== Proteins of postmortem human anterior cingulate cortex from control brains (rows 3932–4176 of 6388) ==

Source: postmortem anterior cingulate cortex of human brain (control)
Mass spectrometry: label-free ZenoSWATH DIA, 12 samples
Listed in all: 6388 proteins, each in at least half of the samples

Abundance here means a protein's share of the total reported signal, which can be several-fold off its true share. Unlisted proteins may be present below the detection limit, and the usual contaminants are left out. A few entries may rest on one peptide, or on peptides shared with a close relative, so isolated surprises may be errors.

rank	gene	amount (ppm)	seen in
3932	CLCN3	17	12/12
3933	PRC1	17	10/12
3934	SAT2	17	11/12
3935	MAP3K5	17	12/12
3936	SUMF2	17	12/12
3937	IDE	17	12/12
3938	LRRTM4	17	12/12
3939	AGPAT4	17	12/12
3940	NHLRC2	17	12/12
3941	CBL	17	12/12
3942	SNX7	17	12/12
3943	STARD3NL	17	12/12
3944	TMEM132A	17	12/12
3945	TP53RK	17	12/12
3946	SCRN2	17	12/12
3947	FBXO7	17	12/12
3948	PSMB9	17	12/12
3949	PRPF6	17	12/12
3950	IGLV3-25	17	12/12
3951	CNOT1	17	12/12
3952	MRPL17	17	12/12
3953	P2RY12	17	12/12
3954	ITIH5	17	12/12
3955	ILDR2	17	12/12
3956	SLC29A1	17	12/12
3957	NT5DC1	17	12/12
3958	C2orf72	17	12/12
3959	ELP3	17	12/12
3960	RABL2A/RABL2B	17	12/12
3961	AMER2	17	12/12
3962	DPP8	17	12/12
3963	PRTFDC1	17	12/12
3964	PIP4P2	17	12/12
3965	NEK7	17	12/12
3966	AKAP7	17	12/12
3967	GNA12	17	12/12
3968	JCAD	17	12/12
3969	PURG	17	12/12
3970	COMMD3	17	12/12
3971	EMC3	17	12/12
3972	IP6K1	17	12/12
3973	ZFPL1	17	12/12
3974	TESC	17	12/12
3975	MLST8	17	12/12
3976	BTF3	17	12/12
3977	PKLR	17	12/12
3978	TMEM121B	17	12/12
3979	CIAO3	17	12/12
3980	ATXN2L	17	12/12
3981	SNAPIN	17	12/12
3982	PPP1R37	17	11/12
3983	TSC22D4	17	12/12
3984	ARHGAP39	17	12/12
3985	LACTB2	17	12/12
3986	KNG1	17	12/12
3987	SF3B2	17	12/12
3988	MYCBP2	17	12/12
3989	GK2	17	12/12
3990	DNAJC13	17	12/12
3991	LPCAT2	17	12/12
3992	NLGN3	17	12/12
3993	RBBP7	17	12/12
3994	OSBPL9	17	12/12
3995	MYH6	17	12/12
3996	STARD10	17	12/12
3997	AFG1L	17	12/12
3998	ASNS	17	12/12
3999	MRPS23	17	12/12
4000	PDE4D	17	12/12
4001	COX7A1	17	12/12
4002	LSM14A	17	12/12
4003	UBE2I	17	12/12
4004	GATB	17	12/12
4005	PHPT1	17	12/12
4006	ITGB5	17	11/12
4007	NACAD	17	12/12
4008	TBRG4	17	12/12
4009	DNAL1	17	12/12
4010	RCC1	17	12/12
4011	USP47	17	12/12
4012	RASAL2	17	12/12
4013	TAOK2	17	12/12
4014	HTATIP2	17	12/12
4015	ALG11	17	12/12
4016	PBLD	16	12/12
4017	CNTN4	16	12/12
4018	SUPT16H	16	12/12
4019	FAM118B	16	12/12
4020	SNF8	16	12/12
4021	STMN3	16	12/12
4022	VMP1	16	11/12
4023	JAK1	16	12/12
4024	NDUFS5	16	12/12
4025	REPS1	16	12/12
4026	SUN2	16	12/12
4027	PRRC2C	16	12/12
4028	SCFD2	16	12/12
4029	AFG2B	16	9/12
4030	CUTC	16	12/12
4031	SLC7A8	16	12/12
4032	P4HA1	16	11/12
4033	TPMT	16	12/12
4034	PRKN	16	12/12
4035	NRP2	16	12/12
4036	SEC11C	16	12/12
4037	CRPPA	16	12/12
4038	SEC11A	16	12/12
4039	COA7	16	12/12
4040	NDUFS6	16	12/12
4041	CA8	16	12/12
4042	VPS37A	16	12/12
4043	ADCY5	16	12/12
4044	RTKN	16	12/12
4045	SLC6A9	16	12/12
4046	NASP	16	12/12
4047	CYP4F11	16	12/12
4048	MT2A/MT1G/MT1X	16	12/12
4049	S100A9	16	12/12
4050	RELA	16	12/12
4051	MARS2	16	12/12
4052	PTPRK	16	12/12
4053	CYTH2	16	12/12
4054	SLITRK5	16	11/12
4055	GUF1	16	11/12
4056	GGT1	16	12/12
4057	PABPC1L2A	16	11/12
4058	OTUD6B	16	12/12
4059	PMM2	16	12/12
4060	SPECC1L	16	12/12
4061	UBAC1	16	12/12
4062	BCAR1	16	12/12
4063	TAMALIN	16	10/12
4064	COMMD10	16	12/12
4065	SEH1L	16	12/12
4066	CHD4	16	12/12
4067	GLDC	16	12/12
4068	ANP32E	16	12/12
4069	LGALS8	16	12/12
4070	NES	16	12/12
4071	CYTH1	16	12/12
4072	FBXO44	16	12/12
4073	LZTS3	16	12/12
4074	NDUFAF1	16	12/12
4075	PPP6R3	16	12/12
4076	SNAP23	16	12/12
4077	JAKMIP2	16	12/12
4078	PSEN1	16	12/12
4079	CORO2A	16	12/12
4080	CCAR1	16	12/12
4081	CTNNA3	16	12/12
4082	MRPL15	16	12/12
4083	MRPS6	16	12/12
4084	UPF2	16	12/12
4085	SMPD1	16	12/12
4086	PCDH17	16	12/12
4087	NUBPL	16	12/12
4088	CCM2	16	12/12
4089	TBCEL	16	12/12
4090	USP9Y	16	12/12
4091	ALDH18A1	16	12/12
4092	ACSS2	16	12/12
4093	WARS2	16	12/12
4094	EML1	16	12/12
4095	MPZL1	16	12/12
4096	YOD1	16	12/12
4097	GLB1	16	12/12
4098	CTNNBL1	16	12/12
4099	ZDHHC17	16	12/12
4100	AGO2	16	12/12
4101	NINJ2	16	12/12
4102	ABHD17B	16	12/12
4103	KIAA1549	16	12/12
4104	SEMA7A	16	12/12
4105	XRCC1	16	12/12
4106	PLIN4	16	12/12
4107	USP22	16	12/12
4108	ZNF512	16	12/12
4109	PRRC2A	16	12/12
4110	SPCS2	16	12/12
4111	MTMR7	16	12/12
4112	NT5C3B	16	12/12
4113	SSH3	16	12/12
4114	NUP54	16	12/12
4115	GRM7	16	12/12
4116	NUDT19	16	12/12
4117	STAU1	16	12/12
4118	PFDN1	16	12/12
4119	PKP1	16	12/12
4120	TRAPPC14	16	12/12
4121	MCAT	15	12/12
4122	RPS24	15	12/12
4123	CNTN3	15	12/12
4124	PHYKPL	15	12/12
4125	ECSIT	15	12/12
4126	GNL3	15	12/12
4127	THRAP3	15	12/12
4128	LRFN4	15	12/12
4129	HDGF	15	12/12
4130	RILPL1	15	12/12
4131	STARD7	15	12/12
4132	STAT5B	15	12/12
4133	SCD	15	11/12
4134	TTC39C	15	12/12
4135	CENPV	15	12/12
4136	SFXN4	15	12/12
4137	TMEM63B	15	12/12
4138	ALS2	15	12/12
4139	ILKAP	15	12/12
4140	PRP4K	15	12/12
4141	PPP4C	15	12/12
4142	MAP4K3	15	12/12
4143	ENTPD1	15	12/12
4144	RCC2	15	12/12
4145	MSRB2	15	12/12
4146	PPM1G	15	12/12
4147	CHCHD2	15	12/12
4148	SCAMP2	15	12/12
4149	KLC4	15	12/12
4150	CDK16	15	12/12
4151	BBS7	15	12/12
4152	SLC41A3	15	12/12
4153	ITGB4	15	12/12
4154	GPR89A/GPR89B	15	12/12
4155	PIK3CA	15	12/12
4156	POLR2A	15	12/12
4157	DOCK5	15	12/12
4158	GRIK3	15	12/12
4159	MRPS7	15	12/12
4160	NGLY1	15	12/12
4161	RBM15	15	12/12
4162	EFNB2	15	12/12
4163	AMPD3	15	12/12
4164	PHF14	15	12/12
4165	TSPAN15	15	12/12
4166	HSPB6	15	12/12
4167	LAMA4	15	12/12
4168	NIPAL3	15	9/12
4169	ELMO1	15	12/12
4170	SDC3	15	12/12
4171	STK25	15	12/12
4172	RPRD1B	15	12/12
4173	ART3	15	12/12
4174	HOMER2	15	12/12
4175	AGTPBP1	15	12/12
4176	PIEZO1	15	12/12